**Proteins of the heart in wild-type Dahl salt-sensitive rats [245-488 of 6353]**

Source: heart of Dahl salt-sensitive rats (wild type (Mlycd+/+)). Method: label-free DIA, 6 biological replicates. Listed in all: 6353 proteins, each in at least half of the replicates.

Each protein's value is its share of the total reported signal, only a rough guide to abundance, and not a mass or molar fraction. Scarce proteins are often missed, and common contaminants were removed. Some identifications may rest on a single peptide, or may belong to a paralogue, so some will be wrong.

rank,gene,protein_name,share (%)
245,Cbr1,Carbonyl reductase [NADPH] 1,0.052
246,C3,Complement C3,0.051
247,Rps20,Small ribosomal subunit protein uS10,0.051
248,Idh3B,"Isocitrate dehydrogenase [NAD] subunit beta, mitochondrial",0.051
249,Sod2,"Superoxide dismutase [Mn], mitochondrial",0.051
250,Col6a2,Collagen type VI alpha 2 chain,0.05
251,Ca2,Carbonic anhydrase 2,0.05
252,Wdr1,WD repeat-containing protein 1,0.049
253,Atp5mk,"ATP synthase F(0) complex subunit k, mitochondrial",0.049
254,Acadvl,"Very long-chain specific acyl-CoA dehydrogenase, mitochondrial",0.049
255,Pfkm,"ATP-dependent 6-phosphofructokinase, muscle type",0.048
256,Ndufs2,"NADH dehydrogenase [ubiquinone] iron-sulfur protein 2, mitochondrial",0.048
257,Hprt1,Hypoxanthine-guanine phosphoribosyltransferase,0.048
258,Hsd17b10,3-hydroxyacyl-CoA dehydrogenase type-2,0.047
259,Hk1,Hexokinase-1,0.047
260,Pdhx,Dihydrolipoamide acetyltransferase component of pyruvate dehydrogenase complex,0.047
261,Ppia,Peptidyl-prolyl cis-trans isomerase A,0.047
262,Rpsa,Small ribosomal subunit protein uS2,0.047
263,Tuba4a,Tubulin alpha-4A chain,0.046
264,Ndufa8,NADH dehydrogenase [ubiquinone] 1 alpha subcomplex subunit 8,0.046
265,Tubb5,Tubulin beta-5 chain,0.046
266,Rpl6,Large ribosomal subunit protein eL6,0.046
267,Aifm1,"Apoptosis-inducing factor 1, mitochondrial",0.046
268,Slc25a13,"Electrogenic aspartate/glutamate antiporter SLC25A13, mitochondrial",0.046
269,Atp1a1,Sodium/potassium-transporting ATPase subunit alpha-1,0.045
270,Gstm2,Glutathione S-transferase Mu 2,0.045
271,Pkp2,Plakophilin-2,0.045
272,Hnrnpa2b1,Heterogeneous nuclear ribonucleoproteins A2/B1,0.045
273,Mt-nd5,NADH-ubiquinone oxidoreductase chain 5,0.045
274,Kgd4,Mitochondrial ribosomal protein S36,0.044
275,Aldh4a1,"Delta-1-pyrroline-5-carboxylate dehydrogenase, mitochondrial",0.043
276,Pgm1,Phosphoglucomutase-1,0.043
277,Col1a1,Collagen alpha-1(I) chain,0.043
278,Plin4,Perilipin 4,0.043
279,Mtch2,Mitochondrial carrier 2,0.043
280,Ndufs5,NADH dehydrogenase [ubiquinone] iron-sulfur protein 5,0.042
281,Ndufb11,"NADH dehydrogenase [ubiquinone] 1 beta subcomplex subunit 11, mitochondrial",0.042
282,Cdh2,Cadherin-2,0.042
283,H1-5,Histone H1.5,0.041
284,Fgb,Fibrinogen beta chain,0.041
285,Ppp2r1a,"Protein phosphatase 2 (Formerly 2A), regulatory subunit A (PR 65), alpha isoform, isoform CRA_a",0.04
286,Atp5pf,"ATP synthase peripheral stalk subunit F6, mitochondrial",0.04
287,Tmsb4x,Thymosin beta-4,0.04
288,Pfn1,Profilin-1,0.04
289,Micos13,MICOS complex subunit MIC13,0.04
290,Lamb1,Laminin subunit beta 1,0.04
291,Pgam1,Phosphoglycerate mutase 1,0.04
292,Lum,Lumican,0.04
293,Amacr,Alpha-methylacyl-CoA racemase,0.04
294,Glo1,Lactoylglutathione lyase,0.04
295,Gpi,Glucose-6-phosphate isomerase,0.039
296,Anxa5,Annexin A5,0.038
297,Cisd1,CDGSH iron-sulfur domain-containing protein 1,0.038
298,Pcca,"Propionyl-CoA carboxylase alpha chain, mitochondrial",0.038
299,Capza1,F-actin-capping protein subunit alpha-1,0.038
300,Jup,Junction plakoglobin,0.036
301,Rps27a,Ubiquitin-ribosomal protein eS31 fusion protein,0.036
302,Hspb2,Heat shock protein beta-2,0.036
303,Cavin2,Caveolae-associated protein 2,0.036
304,Prkar1a,cAMP-dependent protein kinase type I-alpha regulatory subunit,0.036
305,Atp5mg,"ATP synthase F(0) complex subunit g, mitochondrial",0.035
306,Bcat2,"Branched-chain-amino-acid aminotransferase, mitochondrial",0.035
307,Rps18,Small ribosomal subunit protein uS13,0.035
308,Apoa4,Apolipoprotein A-IV,0.035
309,Hint1,Adenosine 5'-monophosphoramidase HINT1,0.035
310,Flnc,Filamin-C,0.035
311,Ywhaz,14-3-3 protein zeta/delta,0.035
312,Auh,"Methylglutaconyl-CoA hydratase, mitochondrial",0.034
313,Hibadh,"3-hydroxyisobutyrate dehydrogenase, mitochondrial",0.034
314,Sptan1,"Spectrin alpha chain, non-erythrocytic 1",0.034
315,Atp1a3,Sodium/potassium-transporting ATPase subunit alpha-3,0.034
316,Rps4x,Small ribosomal subunit protein eS4,0.033
317,Coq7,"NADPH-dependent 3-demethoxyubiquinone 3-hydroxylase, mitochondrial",0.033
318,Rpl8,Large ribosomal subunit protein uL2,0.033
319,Rpl7a,Large ribosomal subunit protein eL8,0.033
320,Maoa,Amine oxidase [flavin-containing] A,0.033
321,Eef1d,Elongation factor 1-delta,0.033
322,Pdia3,Protein disulfide-isomerase A3,0.032
323,Tst,Thiosulfate sulfurtransferase,0.032
324,Crp,C-reactive protein,0.032
325,Q66H11,GTP-binding nuclear protein Ran,0.032
326,H1-4,Histone H1.4,0.032
327,Myh9,Myosin-9,0.032
328,P4hb,Protein disulfide-isomerase,0.032
329,Selenbp1,Methanethiol oxidase,0.032
330,Map4,Microtubule-associated protein 4,0.032
331,Tns1,Tensin 1,0.032
332,Ndufa5,NADH dehydrogenase [ubiquinone] 1 alpha subcomplex subunit 5,0.032
333,Apoo,MICOS complex subunit,0.032
334,Atp1b1,Sodium/potassium-transporting ATPase subunit beta-1,0.031
335,Nit2,Omega-amidase NIT2,0.031
336,Rpl13,Large ribosomal subunit protein eL13,0.031
337,Ablim1,Actin-binding LIM protein 1,0.031
338,Rpl7,Large ribosomal subunit protein uL30,0.031
339,Cox6a2,"Cytochrome c oxidase subunit 6A2, mitochondrial",0.031
340,Rps19,Small ribosomal subunit protein eS19,0.031
341,Acta1,"Actin, alpha skeletal muscle",0.031
342,Rab11b,Ras-related protein Rab-11B,0.031
343,Eci2,Enoyl-CoA delta isomerase 2,0.03
344,Ryr2,Ryanodine receptor 2,0.03
345,Snx27,Sorting nexin-27,0.03
346,Rdx,Radixin,0.03
347,Bckdha,"2-oxoisovalerate dehydrogenase subunit alpha, mitochondrial",0.03
348,Cltc,Clathrin heavy chain 1,0.03
349,S100a6,Protein S100-A6,0.03
350,Scp2,Sterol carrier protein 2,0.03
351,Itih4,"Inter alpha-trypsin inhibitor, heavy chain 4",0.029
352,Ywhah,14-3-3 protein eta,0.029
353,Gsta3,Glutathione S-transferase alpha-3,0.029
354,Fth1,Ferritin heavy chain,0.029
355,Rps9,Small ribosomal subunit protein uS4,0.029
356,Smpx,Small muscular protein,0.029
357,Dcn,Decorin,0.029
358,Naca,Nascent polypeptide associated complex subunit alpha,0.029
359,Anxa2,Annexin A2,0.029
360,Rps14,Small ribosomal subunit protein uS11,0.028
361,Acad9,"Complex I assembly factor ACAD9, mitochondrial",0.028
362,Rpl18,Large ribosomal subunit protein eL18,0.028
363,Hint2,Histidine triad nucleotide binding protein 2,0.028
364,B4F789,"Apolipoprotein B editing complex 2 (Predicted), isoform CRA_a",0.028
365,Mlip,Muscular LMNA-interacting protein,0.028
366,H1f2,"H1.2 linker histone, cluster member",0.028
367,Mccc2,"Methylcrotonoyl-CoA carboxylase beta chain, mitochondrial",0.028
368,Anxa6,Annexin A6,0.028
369,Tgm2,Protein-glutamine gamma-glutamyltransferase 2,0.028
370,F2,Prothrombin,0.027
371,Ociad1,OCIA domain-containing protein 1,0.027
372,Ddah1,"N(G),N(G)-dimethylarginine dimethylaminohydrolase 1",0.027
373,Hsp90b1,Endoplasmin,0.027
374,Fgg,Fibrinogen gamma chain,0.027
375,Lama2,Laminin subunit alpha 2,0.027
376,Aqp1,Aquaporin-1,0.027
377,Hspa5,Endoplasmic reticulum chaperone BiP,0.027
378,Tmod1,Tropomodulin-1,0.027
379,Calr,Calreticulin,0.027
380,Itgb1,Integrin beta-1,0.027
381,Csrp3,Cysteine and glycine-rich protein 3,0.027
382,Serpina3k,Serine protease inhibitor A3K,0.026
383,Agl,Glycogen debranching enzyme,0.026
384,A0A8I6AGS3,NADH dehydrogenase [ubiquinone] 1 alpha subcomplex subunit 3,0.026
385,Rpl10a,Large ribosomal subunit protein uL1,0.026
386,Aldh9a1,4-trimethylaminobutyraldehyde dehydrogenase,0.026
387,Samm50,Sorting and assembly machinery component 50 homolog,0.026
388,H1-1,Histone H1.1,0.026
389,Fam210a,Protein FAM210A,0.026
390,Rps2,Small ribosomal subunit protein uS5,0.026
391,Ak3,"GTP:AMP phosphotransferase AK3, mitochondrial",0.026
392,Tmem126a,Transmembrane protein 126A,0.026
393,Gstp1,Glutathione S-transferase P,0.026
394,Rplp2,Large ribosomal subunit protein P2,0.025
395,Tcap,Titin-cap,0.025
396,B5DF65,Biliverdin reductase B,0.025
397,Acad8,"Acyl-CoA dehydrogenase family, member 8",0.025
398,Ak4,"Adenylate kinase 4, mitochondrial",0.025
399,Vwa8,von Willebrand factor A domain containing 8,0.025
400,Q5U2U8,BAG cochaperone 3,0.025
401,Mpst,3-mercaptopyruvate sulfurtransferase,0.025
402,Dmd,Dystrophin,0.024
403,Ahsg,Alpha-2-HS-glycoprotein,0.024
404,Tmem109,Voltage-gated monoatomic cation channel TMEM109,0.024
405,Ywhae,14-3-3 protein epsilon,0.024
406,Hspb7,Heat shock protein beta-7,0.024
407,Tppp,Tubulin polymerization-promoting protein,0.024
408,Igg-2a,Ig gamma-2A chain C region,0.024
409,Timm9,Mitochondrial import inner membrane translocase subunit Tim9,0.024
410,Pln,Phospholamban,0.024
411,Cfl1,Cofilin-1,0.024
412,Capza2,F-actin-capping protein subunit alpha-2,0.024
413,Dnm1l,Dynamin-1-like protein,0.024
414,Lamc1,Laminin subunit gamma 1,0.024
415,Rpl27,Large ribosomal subunit protein eL27,0.024
416,Dbt,Dihydrolipoamide acetyltransferase component of pyruvate dehydrogenase complex,0.023
417,H1-0,Histone H1.0,0.023
418,Mylk3,Myosin light chain kinase 3,0.023
419,Ehd1,EH domain-containing protein 1,0.023
420,Vtn,Aa1018,0.023
421,Cav1,Caveolin-1,0.023
422,Gbe1,"1,4-alpha-glucan branching enzyme",0.023
423,Mug1,Murinoglobulin-1,0.023
424,AABR07025010.1,"Glyceraldehyde-3-phosphate dehydrogenase, pseudogene 2",0.023
425,Ogn,Osteoglycin,0.023
426,Vcp,Transitional endoplasmic reticulum ATPase,0.023
427,Vapa,Vesicle-associated membrane protein-associated protein A,0.023
428,Hsdl2,Hydroxysteroid dehydrogenase-like protein 2,0.023
429,Bdh1,"D-beta-hydroxybutyrate dehydrogenase, mitochondrial",0.022
430,Synpo2,Synaptopodin-2,0.022
431,Reep5,Receptor expression-enhancing protein 5,0.022
432,Fahd2a,"Oxaloacetate tautomerase Fahd2a, mitochondrial",0.022
433,Eif4a1,ATP-dependent RNA helicase,0.022
434,Sorbs2,Sorbin and SH3 domain-containing protein 2,0.022
435,Lamb2,Laminin subunit beta-2,0.022
436,Lrpprc,"Leucine-rich PPR motif-containing protein, mitochondrial",0.022
437,Rps3,Small ribosomal subunit protein uS3,0.022
438,Serpinc1,Antithrombin-III,0.022
439,Mccc1,"Methylcrotonoyl-CoA carboxylase subunit alpha, mitochondrial",0.022
440,Hk2,Hexokinase-2,0.022
441,Ndufb1,NADH dehydrogenase [ubiquinone] 1 beta subcomplex subunit 1,0.021
442,Ptms,Parathymosin,0.021
443,Rpl12,Large ribosomal subunit protein uL11,0.021
444,Dhrs4,Dehydrogenase/reductase SDR family member 4,0.021
445,Ugp2,UTP--glucose-1-phosphate uridylyltransferase,0.021
446,Sorcs2,Sortilin-related VPS10 domain containing receptor 2,0.021
447,Acot13,Acyl-CoA thioesterase 13,0.021
448,Anxa11,Annexin,0.021
449,Tln1,"RCG55135, isoform CRA_b",0.021
450,Dpysl2,Dihydropyrimidinase-related protein 2,0.02
451,Rab1A,Ras-related protein Rab-1A,0.02
452,Dstn,Destrin,0.02
453,Dag1,Dystroglycan 1,0.02
454,Sptbn1,Spectrin beta chain,0.02
455,Rap1a,Ras-related protein Rap-1A,0.02
456,Trim72,Tripartite motif-containing protein 72,0.02
457,Park7,Parkinson disease protein 7 homolog,0.02
458,Ppif,"Peptidyl-prolyl cis-trans isomerase F, mitochondrial",0.02
459,Letm1,Mitochondrial proton/calcium exchanger protein,0.02
460,Sgcd,"Sarcoglycan, delta",0.02
461,Rps16,Small ribosomal subunit protein uS9,0.02
462,Psma1,Proteasome subunit alpha type-1,0.02
463,Slmap,Sarcolemmal membrane-associated protein,0.02
464,Afg3l2,AFG3 like matrix AAA peptidase subunit 2,0.02
465,Fkbp3,peptidylprolyl isomerase,0.02
466,Anxa3,Annexin A3,0.02
467,Rhoa,Transforming protein RhoA,0.02
468,Dnaja3,DnaJ heat shock protein family (Hsp40) member A3,0.02
469,Cltb,Clathrin light chain B,0.019
470,Gys1,"Glycogen [starch] synthase, muscle",0.019
471,Numa1,Nuclear mitotic apparatus protein 1,0.019
472,H2aj,Histone H2A.J,0.019
473,Akr1c15,Aldo-keto reductase family 1 member C15,0.019
474,Ca1,Carbonic anhydrase 1,0.019
475,Cavin4,Caveolae-associated protein 4,0.019
476,Actbl2,"Actin, beta-like 2",0.019
477,Gyg1,Glycogenin-1,0.019
478,Bcam,Basal cell adhesion molecule,0.019
479,Ptgr2,Prostaglandin reductase 2,0.019
480,Pdlim1,PDZ and LIM domain protein 1,0.019
481,Capzb,F-actin-capping protein subunit beta,0.019
482,Myh11,Myosin-11,0.019
483,Naa35,"N-alpha-acetyltransferase 35, NatC auxiliary subunit",0.019
484,Fn1,Fibronectin,0.019
485,Snta1,"Syntrophin, alpha 1",0.018
486,Dnpep,Aspartyl aminopeptidase,0.018
487,Hrc,Histidine rich calcium binding protein,0.018
488,Ghitm,Growth hormone-inducible transmembrane protein,0.018